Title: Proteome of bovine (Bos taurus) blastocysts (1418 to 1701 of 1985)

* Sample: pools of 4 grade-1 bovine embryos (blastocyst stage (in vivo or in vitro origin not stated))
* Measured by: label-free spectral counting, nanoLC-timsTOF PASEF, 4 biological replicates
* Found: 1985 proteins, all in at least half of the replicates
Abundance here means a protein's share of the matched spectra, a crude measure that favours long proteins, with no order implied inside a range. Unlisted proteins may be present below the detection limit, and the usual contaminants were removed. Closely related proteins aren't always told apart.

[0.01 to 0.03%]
ABHD6 (Monoacylglycerol lipase ABHD6); ACP1 (Low molecular weight phosphotyrosine protein phosphatase); ACSL5 (Acyl-CoA synthetase long-chain family member 5); ACSS1 (Acetyl-coenzyme A synthetase); ACTL6A (ACTL6A protein); ADAM10 (Disintegrin and metalloproteinase domain-containing protein 10); ANXA7 (Annexin A7); AP2A2 (AP-2 complex subunit alpha-2); AP3M1 (AP-3 complex subunit mu-1); ARFIP1 (ADP ribosylation factor interacting protein 1); ARHGEF7 (Rho guanine nucleotide exchange factor 7); ASNS (Asparagine synthetase [glutamine-hydrolyzing]); ATL3 (ATL3 protein); BCAT1 (Branched-chain-amino-acid aminotransferase); BCKDHA (2-oxoisovalerate dehydrogenase subunit alpha, mitochondrial); BCS1L (Mitochondrial chaperone BCS1); BET1 (Bet1 golgi vesicular membrane trafficking protein); BNIP1 (BCL2 interacting protein 1); CAST (Calpain inhibitor); CCDC127 (CCDC127 protein); CCDC93 (Coiled-coil domain-containing protein 93); CD2AP (CD2 associated protein); CELF1 (CUGBP Elav-like family member 1); CHID1 (Chitinase domain-containing protein 1); CHMP5 (Charged multivesicular body protein 5); CIRBP (Cold-inducible RNA-binding protein); CISD2 (CDGSH iron-sulfur domain-containing protein 2).
CMTR1 (Cap-specific mRNA (nucleoside-2'-O-)-methyltransferase 1); CNNM4 (Cyclin and CBS domain divalent metal cation transport mediator 4); COIL (Coilin); COMMD4 (COMM domain-containing protein 4); CPSF2 (Cleavage and polyadenylation specificity factor subunit 2); DAPK3 (DAPK3 protein); DBNL (Drebrin-like protein); DDX42 (RNA helicase); DENR (Density-regulated protein); DERA (Deoxyribose-phosphate aldolase); DHRS4 (Dehydrogenase/reductase SDR family member 4); DHRS7 (Dehydrogenase/reductase (SDR family) member 7); DHRS7B (Dehydrogenase/reductase SDR family member 7B); DNAJA4 (DnaJ heat shock protein family (Hsp40) member A4); DNTTIP2 (Deoxynucleotidyltransferase terminal-interacting protein 2); DTYMK (dTMP kinase); DYNLT1 (Dynein light chain Tctex-type 1); EIF2B2 (Translation initiation factor eIF2B subunit beta); EXOSC4 (Exosome complex component RRP41); F1MQV1 (U3 small nucleolar ribonucleoprotein protein MPP10); FABP3 (Fatty acid-binding protein, heart); FAM114A1 (Protein FAM114A2); FAR1 (Fatty acyl-CoA reductase); FLII (FLII actin remodeling protein); FSCN1 (Fascin); GART (Trifunctional purine biosynthetic protein adenosine-3); GATA6 (GATA binding protein 6).
GHITM (Growth hormone inducible transmembrane protein); GK (Glycerol kinase); GNG2 (Guanine nucleotide-binding protein G(I)/G(S)/G(O) subunit gamma-2); GOLGA7 (Golgin subfamily A member 7); GOLPH3 (Golgi phosphoprotein 3); GORASP2 (Golgi reassembly stacking protein 2); GOSR1 (Golgi SNAP receptor complex member 1); GPCPD1 (Glycerophosphocholine phosphodiesterase 1); HDAC1 (Histone deacetylase 1); HMGB2 (High mobility group protein B2); HNRNPH2 (Heterogeneous nuclear ribonucleoprotein H2); IQGAP3 (IQ motif containing GTPase activating protein 3); JAGN1 (Protein jagunal homolog 1); KHDRBS1 (KH RNA binding domain containing, signal transduction associated 1); KIF13B (Kinesin family member 13B); KIF4A (Kinesin motor domain-containing protein); KIFC1 (Kinesin-like protein); KPNA3 (Importin subunit alpha); KPNA6 (Importin subunit alpha-7); LAMTOR2 (Ragulator complex protein LAMTOR2); LLGL2 (LLGL scribble cell polarity complex component 2); LPCAT3 (Lysophospholipid acyltransferase 5); LSM6 (LSM6 homolog, U6 small nuclear RNA and mRNA degradation associated); LSM8 (U6 snRNA-associated Sm-like protein LSm8); MAPRE1 (Microtubule-associated protein RP/EB family member 1); MPP5 (MAGUK p55 subfamily member 5); MRPL22 (Large ribosomal subunit protein uL22m).
MRPL49 (Large ribosomal subunit protein mL49); MRPS25 (Small ribosomal subunit protein mS25); MRPS9 (Small ribosomal subunit protein uS9m); MTCH2 (Mitochondrial carrier homolog 2); NAGA (Alpha-N-acetylgalactosaminidase); NCSTN (Nicastrin); NDUFA8 (NADH dehydrogenase [ubiquinone] 1 alpha subcomplex subunit 8); NDUFB5 (NADH dehydrogenase [ubiquinone] 1 beta subcomplex subunit 5, mitochondrial); NF2 (Neurofibromin 2); NFS1 (Cysteine desulfurase, mitochondrial); NOC2L (Nucleolar complex protein 2 homolog); NTPCR (Cancer-related nucleoside-triphosphatase homolog); NUDT21 (Cleavage and polyadenylation specificity factor subunit 5); OS9 (Protein OS-9); p97bcnt2 (Bucentaur-2); PFDN6 (Prefoldin subunit 6); PLBD2 (Putative phospholipase B-like 2); POLDIP2 (DNA polymerase delta interacting protein 2); POLR2A (DNA-directed RNA polymerase II subunit RPB1); POLR2C (DNA-directed RNA polymerase II subunit RPB3); PPA2 (Inorganic diphosphatase); PPM1G (Protein phosphatase 1G); PPP1R12A (Protein phosphatase 1 regulatory subunit); PPP2CA (Serine/threonine-protein phosphatase 2A catalytic subunit alpha isoform); PRC1 (Protein regulator of cytokinesis 1); PRIM2 (DNA primase large subunit); PRMT1 (Protein arginine methyltransferase 1).
PRPS1 (Ribose-phosphate pyrophosphokinase 1); PSMB5 (Proteasome subunit beta type-5); QDPR (Dihydropteridine reductase); RAB35 (RAB35 protein); RAB3IP (RAB3A interacting protein); RAB8B (Ras-related protein Rab-8B); RAP2B (Ras-related protein Rap-2); RBM25 (RNA binding motif protein 25); RDH11 (Retinol dehydrogenase 11); RER1 (Protein RER1); RETREG3 (Reticulophagy regulator family member 3); RPL37A (Large ribosomal subunit protein eL43); RTN4 (Reticulon); S100A11 (Protein S100); SAFB2 (Scaffold attachment factor B2); SALL4 (Spalt like transcription factor 4); SERPINA3-7 (Serpin A3-7); SF3B6 (Splicing factor 3B, 14 kDa subunit); SLC12A6 (Solute carrier family 12 member 6); SLC25A20 (Solute carrier family 25 (Carnitine/acylcarnitine translocase), member 20); SNAP29 (Synaptosomal-associated protein 29); SNRPA (U1 small nuclear ribonucleoprotein A); SREK1 (Splicing regulatory glutamic acid and lysine rich protein 1); STRN (Striatin); STX5 (Syntaxin-5); STX8 (Syntaxin-8); TIAL1 (TIA1 cytotoxic granule associated RNA binding protein like 1).
TOLLIP (Toll-interacting protein); TOMM6 (Mitochondrial import receptor subunit TOM6 homolog); TOP2B (DNA topoisomerase 2); TPM1 (Tropomyosin alpha-1 chain); TPP2 (Tripeptidyl-peptidase 2); TRIM32 (Tripartite motif-containing 32); TRIM33 (Tripartite motif containing 33); TSTD1 (Thiosulfate sulfurtransferase like domain containing 1); TUBG1/TUBG2 (Tubulin gamma-1 chain); UBAP2L (UBAP2L protein); UBFD1 (Ubiquitin family domain containing 1); UGGT2 (UDP-glucose glycoprotein glucosyltransferase 2); USP9X (Ubiquitinyl hydrolase 1); UTP15 (U3 small nucleolar RNA-associated protein 15 homolog); UTP6 (UTP6 protein); VAMP8 (Vesicle-associated membrane protein 8); VPS26A (Vacuolar protein sorting-associated protein 26A); WARS2 (Tryptophan--tRNA ligase, mitochondrial); WDR5 (WD repeat-containing protein 5); XAB2 (XPA binding protein 2); YTHDF3 (YTH N6-methyladenosine RNA binding protein 3); ZDHHC13 (Palmitoyltransferase); ZNF638 (Zinc finger protein 638); ZW10 (ZW10, kinetochore associated, homolog (Drosophila)).

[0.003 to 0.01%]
A0A3Q1LWN1 (Endogenous retrovirus group PABLB member 1 Env polyprotein-like); A4GALT (Alpha-1,4-N-acetylglucosaminyltransferase); ADD3 (Adducin 3); ALDH9A1 (4-trimethylaminobutyraldehyde dehydrogenase); ANKFY1 (Ankyrin repeat and FYVE domain containing 1); ANO10 (Anoctamin); ANP32B (Acidic leucine-rich nuclear phosphoprotein 32 family member B); B4GALT4 (Beta-1,4-galactosyltransferase 4); BAZ1B (Bromodomain adjacent to zinc finger domain 1B); BRK1 (BRICK1 subunit of SCAR/WAVE actin nucleating complex); CAPNS1 (Calpain small subunit 1); CBX3 (CBX3 protein); CD99 (CD99 molecule); CHST14 (Carbohydrate sulfotransferase); CLTB (Clathrin light chain B); COG3 (Component of oligomeric Golgi complex 3); COQ6 (Ubiquinone biosynthesis monooxygenase COQ6, mitochondrial); CPXM1 (Carboxypeptidase X, M14 family member 1); CROT (Peroxisomal carnitine O-octanoyltransferase); CTSB (Cathepsin B); CYP17A1 (Steroid 17-alpha-hydroxylase/17,20 lyase); CYRIB (CYFIP-related Rac1 interactor B); DAAM1 (Dishevelled associated activator of morphogenesis 1); DAD1 (Dolichyl-diphosphooligosaccharide--protein glycosyltransferase subunit DAD1); DDRGK1 (DDRGK domain-containing protein 1); DLGAP5 (DLG associated protein 5); DSC2 (Desmocollin-2).
DTD1 (D-aminoacyl-tRNA deacylase 1); E1BGR7 (40S ribosomal protein S4); EBNA1BP2 (EBNA1 binding protein 2); ECI1 (Enoyl-CoA delta isomerase 1); EIF4H (Eukaryotic translation initiation factor 4H); EIF6 (Eukaryotic translation initiation factor 6); ELOC (Elongin-C); EPN1 (Epsin 1); ERLEC1 (Endoplasmic reticulum lectin 1); FAHD2A/FAHD2B (Oxaloacetate tautomerase FAHD2A, mitochondrial); FAM177A1 (Protein FAM177A1); FEN1 (Flap endonuclease 1); FERMT2 (FERMT2 protein); FOXRED2 (FAD dependent oxidoreductase domain containing 2); FTL (Ferritin light chain); FUCA1 (Tissue alpha-L-fucosidase); GAPVD1 (GTPase-activating protein and VPS9 domain-containing protein 1); GDAP1 (Ganglioside-induced differentiation-associated protein 1); GLB1 (Beta-galactosidase); GNAS (Guanine nucleotide-binding protein G(s) subunit alpha isoforms short); GPX1 (Glutathione peroxidase 1); GRSF1 (G-rich RNA sequence binding factor 1); HARS2/HARS1 (Histidine--tRNA ligase, mitochondrial); HM13 (Histocompatibility minor 13); HMMR (Hyaluronan mediated motility receptor); HOOK3 (Protein Hook homolog 3); ISCA2 (Iron-sulfur cluster assembly 2 homolog, mitochondrial).
LANCL1 (Glutathione S-transferase LANCL1); LOC509283 (RING-type domain-containing protein); LPCAT4 (LPCAT4 protein); LRRC1 (Leucine rich repeat containing 1); MDN1 (Midasin); MICALL2 (MICAL like 2); MPP7 (MAGUK p55 subfamily member 7); MRPL1 (Large ribosomal subunit protein uL1m); MRPL43 (Large ribosomal subunit protein mL43); NDUFS8 (NADH dehydrogenase [ubiquinone] iron-sulfur protein 8, mitochondrial); NHP2 (H/ACA ribonucleoprotein complex subunit 2); NSUN2 (NOL1/NOP2/Sun domain family member 2); NUP88 (Nucleoporin 88); PABPC1L (Poly(A) binding protein cytoplasmic 1 like); PARL (Presenilin-associated rhomboid-like protein, mitochondrial); PAWR (Uncharacterized protein); PCBD1 (Pterin-4-alpha-carbinolamine dehydratase); PDLIM4 (PDZ and LIM domain protein 4); PDS5A (PDS5 cohesin associated factor A); PDS5B (PDS5 cohesin associated factor B); PIWIL3 (PIWIL3); PLPBP (Pyridoxal phosphate homeostasis protein); PNKP (Polynucleotide kinase 3'-phosphatase); POLDIP3 (DNA polymerase delta interacting protein 3); POLR2B (DNA-directed RNA polymerase II subunit RPB2); POLR2E (DNA-directed RNA polymerase II subunit E); PRODH (Proline dehydrogenase 1, mitochondrial).
PSEN1 (Presenilin-1); PSMD8 (26S proteasome non-ATPase regulatory subunit 8); RAB3C (Ras-related protein Rab-3C); RBM5 (RNA-binding protein 5); RBM8A (RNA-binding protein 8A); RCOR2 (REST corepressor 2); RFC4 (Replication factor C subunit 4); RHOT2 (Mitochondrial Rho GTPase 2); RNPS1 (RNA-binding protein with serine-rich domain 1); RP2 (Protein XRP2); RPRD1A (Regulation of nuclear pre-mRNA domain-containing protein 1A); S100B (Protein S100-B); SIRT5 (NAD-dependent protein deacylase sirtuin-5, mitochondrial); SKIV2L (SKI2 subunit of superkiller complex); SLC12A4 (Solute carrier family 12 member 4); SLC25A10 (Uncharacterized protein); SLC25A11 (Mitochondrial 2-oxoglutarate/malate carrier protein); SLC44A2 (Choline transporter-like protein 2); SLC6A8 (Sodium- and chloride-dependent creatine transporter 1); SMS (Spermine synthase); SNW1 (SNW domain-containing protein 1); SNX18 (Sorting nexin); SNX27 (Sorting nexin-27); SNX9 (Sorting nexin); SPR (Sepiapterin reductase); SPTLC1 (Serine palmitoyltransferase 1); SRPK1 (SRSF protein kinase 1).
SRSF4 (SFRS4 protein); SYNJ2BP (Synaptojanin-2-binding protein); TACSTD2 (Tumor associated calcium signal transducer 2); TEX10 (Testis expressed 10); TLN2 (Talin 2); TM9SF2 (Transmembrane 9 superfamily member); TMCC3 (Transmembrane and coiled-coil domain family 3); TMED3 (Transmembrane p24 trafficking protein 3); TRAPPC8 (Trafficking protein particle complex 8); TXNDC9 (Thioredoxin domain-containing protein 9); UBE2N (Ubiquitin-conjugating enzyme E2 N); UBTF (Uncharacterized protein); UTP20 (UTP20 small subunit processome component); VPS37B (VPS37 C-terminal domain-containing protein); WASHC1 (WASH complex subunit 1); WDR12 (Ribosome biogenesis protein WDR12); YIPF5 (Protein YIPF5).